Gallus gallus IF rod domain-containing protein (KRT40) [F1NDP8]

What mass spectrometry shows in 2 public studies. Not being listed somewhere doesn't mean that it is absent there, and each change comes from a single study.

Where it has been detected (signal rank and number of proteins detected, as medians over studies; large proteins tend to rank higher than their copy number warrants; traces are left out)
  bursa of Fabricius (Gallus gallus with Reticuloendotheliosis virus): rank 500 of 5600 (1 study)

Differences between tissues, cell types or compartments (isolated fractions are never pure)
  migrasomes (collagen) vs cell body — Gallus gallus embryo cells — 1.9× lower (n=3)
  migrasomes (trypsin) vs cell body — Gallus gallus embryo cells — 2× lower (n=2)